Proteins of washed ejaculate sperm cells from captive Bornean orangutans (Pongo pygmaeus) (1 to 235 of 470)

Semen was collected by hand massage from captive adult Bornean orangutans at a zoo. It was liquefied in F-12 medium and filtered, and the sperm cells were separated from seminal plasma by centrifugation and washed in PBS. The proteins were then separated on a gel, digested and identified by LC-MS/MS, with abundance estimated from spectral counts. The work was part of an effort to improve sperm cryopreservation in this critically endangered ape.

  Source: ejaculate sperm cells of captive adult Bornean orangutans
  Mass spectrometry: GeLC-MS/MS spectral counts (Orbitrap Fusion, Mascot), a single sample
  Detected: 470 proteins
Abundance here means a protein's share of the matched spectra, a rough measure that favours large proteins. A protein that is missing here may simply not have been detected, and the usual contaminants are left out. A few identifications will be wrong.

| Rank | Symbol | Accession | Protein name | Organism | Amount (%) |
| --- | --- | --- | --- | --- | --- |
| 1 | A0A2J8JH75 | A0A2J8JH75 | AKAP4 isoform 1 | Pan troglodytes | 4.1 |
| 2 | CK820_G0043735 | A0A6D2X6L8 | Glutathione S-transferase | Pan troglodytes | 2.5 |
| 3 | ODF2 | A0A2J8NB80 | Outer dense fiber protein 2 | Pan troglodytes | 2.4 |
| 4 | TUBB4B | H2QS82 | Tubulin beta chain | Pan troglodytes | 2.1 |
| 5 | LOC129143398 | A0A2I3RDC8 | Tubulin alpha chain | Pan troglodytes | 1.8 |
| 6 | ODF1 | A0A6D2WGC8 | Outer dense fiber protein 1 | Pan troglodytes | 1.8 |
| 7 | GPX4 | H2R6J6 | Glutathione peroxidase | Pan troglodytes | 1.5 |
| 8 | GAPDHS | H2QG30 | Glyceraldehyde-3-phosphate dehydrogenase | Pan troglodytes | 1.5 |
| 9 | HSPA2 | A0A2I3STG6 | Heat shock-related 70 kDa protein 2 | Pan troglodytes | 1.5 |
| 10 | HSP90AA1 | A5A6K9 | Heat shock protein HSP 90-alpha | Pan troglodytes | 1.4 |
| 11 | AKAP3 | A0A2J8KM22 | A-kinase anchoring protein 3 | Pan troglodytes | 1.2 |
| 12 | SEMG1 | A4K2P2 | Semenogelin I isoform a preproprotein | Pan troglodytes | 0.99 |
| 13 | ALDOA | A5A6I5 | Fructose-bisphosphate aldolase A | Pan troglodytes | 0.92 |
| 14 | ATP5F1A | A5A6H5 | ATP synthase F(1) complex subunit alpha, mitochondrial | Pan troglodytes | 0.83 |
| 15 | CK820_G0005636 | A0A2J8P4T8 | L-lactate dehydrogenase | Pan troglodytes | 0.82 |
| 16 | PKM | A0A2I3TKQ7 | Pyruvate kinase | Pan troglodytes | 0.81 |
| 17 | ALB | H2RBT1 | Albumin | Pan troglodytes | 0.79 |
| 18 | TPI1 | P60175 | Triosephosphate isomerase | Pan troglodytes | 0.75 |
| 19 | HK1 | H2Q206 | hexokinase | Pan troglodytes | 0.75 |
| 20 | VDAC3 | A0A6D2XZK0 | Non-selective voltage-gated ion channel VDAC3 | Pan troglodytes | 0.74 |
| 21 | CK820_G0007374 | A0A2J8P0U4 | Phosphoglycerate kinase | Pan troglodytes | 0.74 |
| 22 | MTCH2 | A0A6D2Y3I0 | Mitochondrial carrier homolog 2 | Pan troglodytes | 0.72 |
| 23 | ACTB | Q5R1X3 | Actin, cytoplasmic 1 | Pan troglodytes | 0.71 |
| 24 | RAB2A | A0A6D2XPR2 | small monomeric GTPase | Pan troglodytes | 0.71 |
| 25 | MDH2 | A0A6D2WDG2 | Malate dehydrogenase | Pan troglodytes | 0.7 |
| 26 | ATP5F1B | A0A6D2WNQ5 | ATP synthase subunit beta | Pan troglodytes | 0.67 |
| 27 | SLC25A31 | A0A6D2XUR1 | ADP/ATP translocase | Pan troglodytes | 0.65 |
| 28 | CRISP1 | A0A2J8P0V3 | Cysteine rich secretory protein 1 | Pan troglodytes | 0.63 |
| 29 | CA2 | A0A2I3SU51 | Carbonic anhydrase | Pan troglodytes | 0.63 |
| 30 | CK820_G0031509 | A0A6D2X504 | Phosphoglycerate mutase | Pan troglodytes | 0.63 |
| 31 | CK820_G0007811 | A0A2J8NU54 | Non-selective voltage-gated ion channel VDAC2 | Pan troglodytes | 0.62 |
| 32 | HSPD1 | K7D0W0 | 60 kDa heat shock protein, mitochondrial | Pan troglodytes | 0.58 |
| 33 | GLUL | H2Q0Q5 | Glutamine synthetase | Pan troglodytes | 0.56 |
| 34 | ZPBP | A0A6D2W9B5 | ZPBP isoform 2 | Pan troglodytes | 0.54 |
| 35 | ETFB | A0A2I3S0S3 | Electron transfer flavoprotein subunit beta | Pan troglodytes | 0.51 |
| 36 | ACRBP | A0A6D2XUB5 | Acrosin-binding protein | Pan troglodytes | 0.51 |
| 37 | H2BC1 | A0A0B4J2I5 | Histone H2B | Pan troglodytes | 0.51 |
| 38 | TCP1 | G2HIL6 | T-complex protein 1 subunit alpha | Pan troglodytes | 0.49 |
| 39 | ENO1 | A0A6D2Y6P9 | phosphopyruvate hydratase | Pan troglodytes | 0.48 |
| 40 | PRDX6 | H2RFX7 | Peroxiredoxin-6 | Pan troglodytes | 0.47 |
| 41 | CAPZB | A0A2I3S4X4 | F-actin-capping protein subunit beta | Pan troglodytes | 0.47 |
| 42 | LDHA | Q5R1W9 | L-lactate dehydrogenase A chain | Pan troglodytes | 0.47 |
| 43 | DECR1 | A0A6D2WS79 | 2,4-dienoyl-CoA reductase [(3E)-enoyl-CoA-producing], mitochondrial | Pan troglodytes | 0.46 |
| 44 | CCIN | A0A6D2VTX9 | Calicin | Pan troglodytes | 0.45 |
| 45 | CCT8 | A0A6D2VVA8 | T-complex protein 1 subunit theta | Pan troglodytes | 0.45 |
| 46 | HADHB | Q5R1W7 | Trifunctional enzyme subunit beta, mitochondrial | Pan troglodytes | 0.44 |
| 47 | H4C12 | A0A2I3RAJ6 | Histone H4 | Pan troglodytes | 0.44 |
| 48 | CK820_G0015172 | K7B850 | T-complex protein 1 subunit delta | Pan troglodytes | 0.42 |
| 49 | TGM4 | Q3I1X4 | Protein-glutamine gamma-glutamyltransferase 4 | Pongo pygmaeus | 0.42 |
| 50 | AK1 | A0A2I3T5C3 | Adenylate kinase isoenzyme 1 | Pan troglodytes | 0.4 |
| 51 | TEKT5 | A0A6D2VW65 | Tektin | Pan troglodytes | 0.38 |
| 52 | CK820_G0045683 | A0A6D2Y711 | Four and a half LIM domains protein 1 | Pan troglodytes | 0.37 |
| 53 | CK820_G0048876 | A0A2J8JC71 | High mobility group protein B4 | Pan troglodytes | 0.37 |
| 54 | ACADM | A5A6I0 | Medium-chain specific acyl-CoA dehydrogenase, mitochondrial | Pan troglodytes | 0.37 |
| 55 | GK2 | H2RF88 | glycerol kinase | Pan troglodytes | 0.37 |
| 56 | CK820_G0006881 | A0A2J8NY09 | Heat shock 70 kDa protein 1-like | Pan troglodytes | 0.36 |
| 57 | PPP1CC | A0A2I3SL72 | Serine/threonine-protein phosphatase | Pan troglodytes | 0.36 |
| 58 | PRDX5 | A0A6D2WAR3 | Peroxiredoxin-5 | Pan troglodytes | 0.36 |
| 59 | HADHA | A0A6D2VUA2 | Trifunctional enzyme subunit alpha, mitochondrial | Pan troglodytes | 0.36 |
| 60 | CS | K7BWL5 | Citrate synthase | Pan troglodytes | 0.35 |
| 61 | LDHAL6B | H2Q9I9 | L-lactate dehydrogenase | Pan troglodytes | 0.35 |
| 62 | MT-CO2 | Q37605 | Cytochrome c oxidase subunit 2 | Pongo pygmaeus | 0.35 |
| 63 | SUCLA2 | A0A6D2WXE6 | Succinate--CoA ligase | Pan troglodytes | 0.34 |
| 64 | KLK3 | M1KC43 | Kallikrein-related peptidase 3 | Pongo pygmaeus | 0.34 |
| 65 | COX4I1 | O46579 | Cytochrome c oxidase subunit 4 isoform 1, mitochondrial | Pongo pygmaeus | 0.33 |
| 66 | PRKAR2A | A0A6D2XKI5 | cAMP-dependent protein kinase type II-alpha regulatory subunit | Pan troglodytes | 0.33 |
| 67 | G2HGY4 | G2HGY4 | Succinyl-CoA:3-ketoacid-coenzyme A transferase | Pan troglodytes | 0.33 |
| 68 | CCT6A | K7CNH6 | Chaperonin containing TCP1, subunit 6A (Zeta 1) | Pan troglodytes | 0.33 |
| 69 | IRGC | A0A663DDG4 | IRGC isoform 1 | Pan troglodytes | 0.32 |
| 70 | GGH | A0A6D2YAN0 | folate gamma-glutamyl hydrolase | Pan troglodytes | 0.32 |
| 71 | CK820_G0027527 | A0A2J8LN43 | Aconitate hydratase, mitochondrial | Pan troglodytes | 0.31 |
| 72 | DLAT | A0A6D2X670 | Acetyltransferase component of pyruvate dehydrogenase complex | Pan troglodytes | 0.31 |
| 73 | ACE | Q9GLN7 | Angiotensin-converting enzyme | Pan troglodytes | 0.31 |
| 74 | CYCS | P99998 | Cytochrome c | Pan troglodytes | 0.31 |
| 75 | EEF1A1 | Q5R1X2 | Elongation factor 1-alpha 1 | Pan troglodytes | 0.31 |
| 76 | LAP3 | A0A6D2XVP4 | Cytosol aminopeptidase | Pan troglodytes | 0.31 |
| 77 | PDHA2 | H2QPX0 | Pyruvate dehydrogenase E1 component subunit alpha | Pan troglodytes | 0.31 |
| 78 | SPMIP6 | A0A2I3RIL6 | Sperm microtubule inner protein 6 | Pan troglodytes | 0.29 |
| 79 | PSMB5 | A0A6D2Y9Q6 | Proteasome subunit beta | Pan troglodytes | 0.29 |
| 80 | HIBCH | A0A6D2WY78 | 3-hydroxyisobutyryl-CoA hydrolase | Pan troglodytes | 0.29 |
| 81 | CCT7 | A0A2I3S761 | T-complex protein 1 subunit eta | Pan troglodytes | 0.29 |
| 82 | CK820_G0001989 | A0A2J8PMK2 | YWHAZ isoform 15 | Pan troglodytes | 0.28 |
| 83 | DEFB126 | A4H244 | Beta-defensin 126 | Pongo pygmaeus | 0.28 |
| 84 | H2AZ1 | A0A5S6R768 | Histone H2A | Pan troglodytes | 0.27 |
| 85 | CCT5 | A0A6D2X304 | T-complex protein 1 subunit epsilon | Pan troglodytes | 0.26 |
| 86 | CK820_G0030137 | A0A2J8QGW6 | Glucose-6-phosphate isomerase | Pan troglodytes | 0.26 |
| 87 | FABP5 | A0A6D2X2S4 | FABP5 isoform 1 | Pan troglodytes | 0.26 |
| 88 | TSGA10 | H2R2D3 | Testis specific 10 | Pan troglodytes | 0.26 |
| 89 | CK820_G0020414 | A0A2J8MI28 | Proteasome subunit alpha type | Pan troglodytes | 0.26 |
| 90 | PSMA1 | H2Q378 | Proteasome subunit alpha type | Pan troglodytes | 0.25 |
| 91 | RPS9 | H2QH38 | Small ribosomal subunit protein uS4 | Pan troglodytes | 0.25 |
| 92 | APCS | A0A6D2XZ22 | Pentraxin family member | Pan troglodytes | 0.25 |
| 93 | GSTO2 | A0A6D2X5Z2 | Glutathione S-transferase omega | Pan troglodytes | 0.25 |
| 94 | DLD | K7DCW7 | Dihydrolipoyl dehydrogenase | Pan troglodytes | 0.25 |
| 95 | GK3 | A0A2I3RI51 | glycerol kinase | Pan troglodytes | 0.25 |
| 96 | SOD2 | Q8HXP7 | Superoxide dismutase [Mn], mitochondrial | Pan troglodytes | 0.25 |
| 97 | PSMA3 | A0A6D2W2P9 | Proteasome subunit alpha type | Pan troglodytes | 0.24 |
| 98 | CCT2 | A0A6D2XBE1 | T-complex protein 1 subunit beta | Pan troglodytes | 0.24 |
| 99 | BRP44 | K7DNE2 | Mitochondrial pyruvate carrier | Pan troglodytes | 0.24 |
| 100 | IL4I1 | A0A2J8J108 | Amine oxidase | Pan troglodytes | 0.24 |
| 101 | CK820_G0022928 | A0A2J8M8I0 | T0078563 isoform 1 | Pan troglodytes | 0.24 |
| 102 | PRDX1 | A0A2J8M026 | Peroxiredoxin-1 | Pan troglodytes | 0.24 |
| 103 | SERPINA5 | A0A2J8QMG0 | Serpin family A member 5 | Pan troglodytes | 0.24 |
| 104 | SDHB | A0A6D2XV05 | Succinate dehydrogenase [ubiquinone] iron-sulfur subunit, mitochondrial | Pan troglodytes | 0.23 |
| 105 | TEKT3 | G2HGU0 | Tektin | Pan troglodytes | 0.23 |
| 106 | PRKAR1A | A0A6D2WZ93 | cAMP-dependent protein kinase type I-alpha regulatory subunit | Pan troglodytes | 0.23 |
| 107 | TKFC | A0A2I3TP69 | Triokinase/FMN cyclase | Pan troglodytes | 0.23 |
| 108 | CISD1 | A0A6D2WE56 | CISD1 isoform 2 | Pan troglodytes | 0.23 |
| 109 | PFKP | H2Q1J5 | ATP-dependent 6-phosphofructokinase | Pan troglodytes | 0.23 |
| 110 | PDHB | A0A6D2Y0I4 | Pyruvate dehydrogenase E1 component subunit beta | Pan troglodytes | 0.22 |
| 111 | LCP1 | A0A2J8ML27 | Lymphocyte cytosolic protein 1 | Pan troglodytes | 0.22 |
| 112 | HSD17B10 | A0A6D2X3G1 | 3-hydroxyacyl-CoA dehydrogenase type-2 | Pan troglodytes | 0.22 |
| 113 | PHB1 | A0A6D2WH22 | Prohibitin | Pan troglodytes | 0.22 |
| 114 | C1H1orf56 | A0A6D2VY25 | C1orf56 isoform 1 | Pan troglodytes | 0.22 |
| 115 | ALDH9A1 | H2Q0I5 | 4-trimethylaminobutyraldehyde dehydrogenase | Pan troglodytes | 0.22 |
| 116 | PSMB2 | G2HHM9 | Proteasome subunit beta | Pan troglodytes | 0.22 |
| 117 | GAPDH | A0A2J8JEW8 | Glyceraldehyde-3-phosphate dehydrogenase | Pan troglodytes | 0.22 |
| 118 | CK820_G0013999 | A0A2J8QU37 | Single-stranded DNA-binding protein | Pan troglodytes | 0.22 |
| 119 | UQCRC2 | A0A6D2WNQ4 | Cytochrome b-c1 complex subunit 2, mitochondrial | Pan troglodytes | 0.22 |
| 120 | ACSL1 | A0A2I3STD5 | Long-chain-fatty-acid--CoA ligase | Pan troglodytes | 0.21 |
| 121 | Q6SJ81 | Q6SJ81 | SPANX N member 3 | Pongo pygmaeus | 0.21 |
| 122 | COX6C | Q7YRK3 | Cytochrome c oxidase subunit 6C | Pongo pygmaeus | 0.21 |
| 123 | SCCPDH | A0A6D2XUX5 | Saccharopine dehydrogenase-like oxidoreductase | Pan troglodytes | 0.2 |
| 124 | CK820_G0010183 | A0A2J8NK84 | FAM71B isoform 1 | Pan troglodytes | 0.2 |
| 125 | UQCRFS1 | Q69BK5 | Cytochrome b-c1 complex subunit Rieske, mitochondrial | Pan troglodytes | 0.2 |
| 126 | ACTRT3 | A0A6D2WN70 | ACTRT3 isoform 1 | Pan troglodytes | 0.2 |
| 127 | CK820_G0055993 | A0A2J8IKV9 | Tektin | Pan troglodytes | 0.19 |
| 128 | UGP2 | A0A2I3T2S4 | UTP--glucose-1-phosphate uridylyltransferase | Pan troglodytes | 0.19 |
| 129 | CK820_G0036837 | A0A2J8KPY5 | Very long-chain specific acyl-CoA dehydrogenase, mitochondrial | Pan troglodytes | 0.19 |
| 130 | PSMA5 | A0A6D2Y2D7 | Proteasome subunit alpha type | Pan troglodytes | 0.19 |
| 131 | ACTL7A | A0A6D2W5M8 | Actin-like protein 7A | Pan troglodytes | 0.19 |
| 132 | DNAJB6 | A0A2J8KLY2 | DnaJ heat shock protein family (Hsp40) member B6 | Pan troglodytes | 0.19 |
| 133 | PACRG | A0A6D2X7E6 | PACRG isoform 1 | Pan troglodytes | 0.19 |
| 134 | PSMA4 | H2Q9W6 | Proteasome subunit alpha type | Pan troglodytes | 0.18 |
| 135 | SPACA3 | B6VH76 | Sperm acrosome membrane-associated protein 3 | Pan troglodytes | 0.18 |
| 136 | CK820_G0005229 | A0A2J8PAE9 | Lactotransferrin | Pan troglodytes | 0.18 |
| 137 | CFAP20 | A0A6D2W1F5 | CFAP20 isoform 1 | Pan troglodytes | 0.18 |
| 138 | CK820_G0007069 | A0A2J8NZ06 | ARMC12 isoform 2 | Pan troglodytes | 0.18 |
| 139 | TEKT2 | A0A6D2WYS0 | Tektin | Pan troglodytes | 0.18 |
| 140 | CK820_G0022439 | A0A2J8MA17 | Inositol-1-monophosphatase | Pan troglodytes | 0.17 |
| 141 | CK820_G0047368 | K6ZRN5 | small monomeric GTPase | Pan troglodytes | 0.17 |
| 142 | UBC | P0CG64 | Polyubiquitin-C | Pan troglodytes | 0.17 |
| 143 | VCP | K7DNB6 | Transitional endoplasmic reticulum ATPase | Pan troglodytes | 0.17 |
| 144 | ATP5F1C | A0A6D2XQ55 | ATP synthase subunit gamma | Pan troglodytes | 0.17 |
| 145 | RAB11B | A0A2I3RSY4 | small monomeric GTPase | Pan troglodytes | 0.17 |
| 146 | CAPZA3 | A0A6D2WJM9 | F-actin-capping protein subunit alpha | Pan troglodytes | 0.17 |
| 147 | CK820_G0017391 | A0A6D2W5L5 | Casein kinase II subunit alpha | Pan troglodytes | 0.17 |
| 148 | CCT3 | A0A6D2X223 | T-complex protein 1 subunit gamma | Pan troglodytes | 0.17 |
| 149 | CK820_G0039874 | A0A2J8KB29 | H3F3B isoform 7 | Pan troglodytes | 0.17 |
| 150 | PTPA | A0A2I3TE81 | Serine/threonine-protein phosphatase 2A activator | Pan troglodytes | 0.17 |
| 151 | CK820_G0040975 | A0A2J8K7X5 | Dynein axonemal heavy chain 17 | Pan troglodytes | 0.17 |
| 152 | DPY19L2 | H2Q6D7 | Dpy-19-like 2 | Pan troglodytes | 0.17 |
| 153 | CK820_G0054989 | A0A2J8IME0 | ADP/ATP translocase | Pan troglodytes | 0.17 |
| 154 | CLU | A0A6D2WXD2 | Clusterin | Pan troglodytes | 0.16 |
| 155 | SDHA | A0A2I3SBJ7 | Succinate dehydrogenase [ubiquinone] flavoprotein subunit, mitochondrial | Pan troglodytes | 0.16 |
| 156 | ACTRT2 | H2PXV4 | Actin related protein T2 | Pan troglodytes | 0.15 |
| 157 | HADH | A0A6D2XCQ0 | Hydroxyacyl-coenzyme A dehydrogenase, mitochondrial | Pan troglodytes | 0.15 |
| 158 | MME | K7CJF2 | Neprilysin | Pan troglodytes | 0.15 |
| 159 | ARMT1 | A0A6D2WFA4 | Sugar phosphate phosphatase | Pan troglodytes | 0.15 |
| 160 | CK820_G0026308 | K7ANZ9 | cAMP-dependent protein kinase catalytic subunit alpha | Pan troglodytes | 0.15 |
| 161 | CK820_G0003170 | A0A803KL28 | Mitochondria-eating protein | Pan troglodytes | 0.15 |
| 162 | CK820_G0042587 | A0A2J8K074 | CAND1 isoform 3 | Pan troglodytes | 0.15 |
| 163 | HSPA9 | A0A6D2WBE9 | Stress-70 protein, mitochondrial | Pan troglodytes | 0.15 |
| 164 | PHB2 | A0A6D2XTG8 | Prohibitin | Pan troglodytes | 0.15 |
| 165 | GOT2 | A0A6D2WU87 | Aspartate aminotransferase | Pan troglodytes | 0.15 |
| 166 | CIMIP2A | H2R0T3 | Ciliary microtubule inner protein 2A | Pan troglodytes | 0.15 |
| 167 | CYC1 | A0A6D2WF39 | Cytochrome c1, heme protein, mitochondrial | Pan troglodytes | 0.15 |
| 168 | FUNDC2 | A0A6D2X6V3 | FUN14 domain-containing protein 2 | Pan troglodytes | 0.15 |
| 169 | PARK7 | A0A2I3SNT8 | protein deglycase | Pan troglodytes | 0.15 |
| 170 | SOD1 | P60052 | Superoxide dismutase [Cu-Zn] | Pan troglodytes | 0.15 |
| 171 | SLC2A14 | A0A6D2XK11 | SLC2A14 isoform 1 | Pan troglodytes | 0.15 |
| 172 | ATP5PO | A0A2I3RUL9 | ATP synthase peripheral stalk subunit OSCP, mitochondrial | Pan troglodytes | 0.15 |
| 173 | PEBP1 | A0A6D2X1S1 | Phosphatidylethanolamine-binding protein 1 | Pan troglodytes | 0.15 |
| 174 | CK820_G0016573 | A0A2J8MVT4 | TEPP isoform 2 | Pan troglodytes | 0.15 |
| 175 | ATP5PB | A0A6D2Y2N4 | ATP synthase subunit b | Pan troglodytes | 0.15 |
| 176 | A0A2J8PJE9 | A0A2J8PJE9 | palmitoyl-CoA hydrolase | Pan troglodytes | 0.14 |
| 177 | SPACA1 | A0A6D2XH19 | SPACA1 isoform 3 | Pan troglodytes | 0.14 |
| 178 | PPIA | Q0ZQL1 | Peptidyl-prolyl cis-trans isomerase A | Pan troglodytes | 0.14 |
| 179 | DPEP3 | A0A6D2X3G2 | DPEP3 isoform 1 | Pan troglodytes | 0.14 |
| 180 | PSMB4 | A0A6D2XE55 | Proteasome subunit beta | Pan troglodytes | 0.14 |
| 181 | SLC25A3 | A0A2J8N0I4 | Solute carrier family 25 member 3 | Pan troglodytes | 0.14 |
| 182 | GOT1 | A5A6K8 | Aspartate aminotransferase, cytoplasmic | Pan troglodytes | 0.14 |
| 183 | SPAM1 | A0A2J8QX43 | Hyaluronidase | Pan troglodytes | 0.14 |
| 184 | GSTP1 | H2R572 | Glutathione S-transferase | Pan troglodytes | 0.14 |
| 185 | COX5B | A0A6D2WH42 | Cytochrome c oxidase subunit 5B, mitochondrial | Pan troglodytes | 0.14 |
| 186 | AK2 | K7B1K7 | Adenylate kinase 2, mitochondrial | Pan troglodytes | 0.14 |
| 187 | NDUFS3 | Q0MQG8 | NADH dehydrogenase [ubiquinone] iron-sulfur protein 3, mitochondrial | Pan troglodytes | 0.13 |
| 188 | PDHX | A0A6D2WGK8 | Dihydrolipoamide acetyltransferase component of pyruvate dehydrogenase complex | Pan troglodytes | 0.13 |
| 189 | PSMC5 | A0A6D2X174 | 26S proteasome regulatory subunit 8 | Pan troglodytes | 0.13 |
| 190 | HSPB1 | A0A6D2XZC4 | Heat shock protein beta-1 | Pan troglodytes | 0.13 |
| 191 | FH | K7CL34 | Fumarate hydratase, mitochondrial | Pan troglodytes | 0.13 |
| 192 | CK820_G0015499 | A0A6D2Y997 | PATE4 isoform 1 | Pan troglodytes | 0.13 |
| 193 | ASRGL1 | A0A2J8LDH5 | Isoaspartyl peptidase/L-asparaginase | Pan troglodytes | 0.13 |
| 194 | IZUMO4 | A0A6D2W966 | IZUMO4 isoform 4 | Pan troglodytes | 0.13 |
| 195 | IQCN | A0A6D2WWB7 | IQ domain-containing protein N | Pan troglodytes | 0.13 |
| 196 | CIMAP1B | H2RDM8 | Ciliary microtubule associated protein 1B | Pan troglodytes | 0.13 |
| 197 | APRT | A0A6D2XSZ4 | Adenine phosphoribosyltransferase | Pan troglodytes | 0.13 |
| 198 | PSMB6 | A0A2I3RUQ1 | Proteasome subunit beta | Pan troglodytes | 0.13 |
| 199 | CABYR | A0A6D2Y3N8 | Calcium-binding tyrosine phosphorylation-regulated protein | Pan troglodytes | 0.13 |
| 200 | NME7 | A0A6D2XDK5 | Nucleoside diphosphate kinase homolog 7 | Pan troglodytes | 0.13 |
| 201 | PSMA2 | K6ZSP1 | Proteasome subunit alpha type | Pan troglodytes | 0.13 |
| 202 | C2AH2orf70 | A0A2I3TEZ2 | Ciliary microtubule inner protein 2C | Pan troglodytes | 0.13 |
| 203 | PTPMT1 | A0A6D2XHK3 | Phosphatidylglycerophosphatase and protein-tyrosine phosphatase 1 | Pan troglodytes | 0.13 |
| 204 | ARF1 | K7DMK2 | ADP-ribosylation factor 1 | Pan troglodytes | 0.13 |
| 205 | A0A2I3S2X8 | A0A2I3S2X8 | aldehyde dehydrogenase (NAD(+)) | Pan troglodytes | 0.12 |
| 206 | ANXA2 | A0A2I3T5H8 | Annexin | Pan troglodytes | 0.12 |
| 207 | MDH1 | A0A6D2WR97 | Malate dehydrogenase | Pan troglodytes | 0.12 |
| 208 | NDUFS1 | Q0MQG2 | NADH-ubiquinone oxidoreductase 75 kDa subunit, mitochondrial | Pan troglodytes | 0.12 |
| 209 | FTMT | H2QRD8 | Ferritin | Pan troglodytes | 0.12 |
| 210 | CK820_G0007300 | A0A2J8P0J4 | HSP90AB1 isoform 2 | Pan troglodytes | 0.12 |
| 211 | STOM | A0A6D2XV64 | STOM isoform 3 | Pan troglodytes | 0.12 |
| 212 | UQCRC1 | A0A6D2XIK9 | Cytochrome b-c1 complex subunit 1, mitochondrial | Pan troglodytes | 0.12 |
| 213 | NIPSNAP3A | K7CDU2 | Nipsnap homolog 3A | Pan troglodytes | 0.12 |
| 214 | BPIFB1 | H2R920 | BPI fold-containing family B member 1 | Pan troglodytes | 0.12 |
| 215 | PSMA8 | A0A6D2XPM9 | Proteasome subunit alpha type | Pan troglodytes | 0.12 |
| 216 | PSMD11 | A0A6D2XW47 | 26S proteasome non-ATPase regulatory subunit 11 | Pan troglodytes | 0.11 |
| 217 | OGDH | A0A6D2XF61 | 2-oxoglutarate dehydrogenase complex component E1 | Pan troglodytes | 0.11 |
| 218 | AKR1B1 | A0A6D2W9C8 | aldose reductase | Pan troglodytes | 0.11 |
| 219 | FABP3 | A0A6D2XGA3 | FABP3 isoform 1 | Pan troglodytes | 0.11 |
| 220 | CPVL | G2HHC5 | Carboxypeptidase | Pan troglodytes | 0.11 |
| 221 | ATP1A4 | A0A6D2X9T4 | Sodium/potassium-transporting ATPase subunit alpha | Pan troglodytes | 0.11 |
| 222 | TEKT1 | H2QC16 | Tektin | Pan troglodytes | 0.11 |
| 223 | MSMB | Q3I204 | Beta-microseminoprotein | Pongo pygmaeus | 0.11 |
| 224 | CK820_G0013722 | A0A2J8QUV0 | Basigin | Pan troglodytes | 0.1 |
| 225 | SORD | A0A6D2WJB0 | Sorbitol dehydrogenase | Pan troglodytes | 0.1 |
| 226 | DNALI1 | A0A6D2XDM7 | Axonemal dynein light intermediate polypeptide 1 | Pan troglodytes | 0.1 |
| 227 | TSFM | A0A6D2XH81 | Elongation factor Ts, mitochondrial | Pan troglodytes | 0.1 |
| 228 | SERPINA1 | A0A2J8QMJ1 | Serpin family A member 1 | Pan troglodytes | 0.1 |
| 229 | PRDX2 | A0A6D2WL03 | Peroxiredoxin-2 | Pan troglodytes | 0.1 |
| 230 | DLST | A0A6D2XZM2 | Dihydrolipoyllysine-residue succinyltransferase component of 2-oxoglutarate dehydrogenase complex, mitochondrial | Pan troglodytes | 0.1 |
| 231 | DYNLL2 | A0A6D2XMR1 | Dynein light chain | Pan troglodytes | 0.1 |
| 232 | IDH3A | A0A2I3RVS8 | Isocitrate dehydrogenase | Pan troglodytes | 0.1 |
| 233 | CRAT | A0A2I3RYT6 | Carnitine O-acetyltransferase | Pan troglodytes | 0.1 |
| 234 | PFN3 | A0A2I3RE90 | Profilin | Pan troglodytes | 0.097 |
| 235 | CFL1 | A0A2I3TDQ7 | Cofilin 1 | Pan troglodytes | 0.097 |

The most abundant proteins are structural components of the sperm tail, such as AKAP4, AKAP3, ODF1 and ODF2, together with tubulins and glycolytic enzymes, including the sperm-specific GAPDHS. Semenogelins, TGM4 and albumin are seminal plasma proteins that coat sperm and persist after washing. Identifications were made against sequences from related primates, and some proteins appear more than once as separate entries.